# Paracoccidioides brasiliensis PADG_08369 (Hsp60-like protein)

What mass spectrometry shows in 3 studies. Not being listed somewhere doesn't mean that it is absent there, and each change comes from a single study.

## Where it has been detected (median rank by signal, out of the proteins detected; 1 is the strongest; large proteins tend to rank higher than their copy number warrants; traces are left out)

yeast cells [no. 1 of 1200 (1 study)]
cultured cells [no. 6 of 1000 (2 studies, 5 to 6)]

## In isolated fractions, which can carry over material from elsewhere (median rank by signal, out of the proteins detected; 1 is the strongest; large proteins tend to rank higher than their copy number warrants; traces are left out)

cultured cells, extracellular vesicles [no. 17 of 660 (1 study)]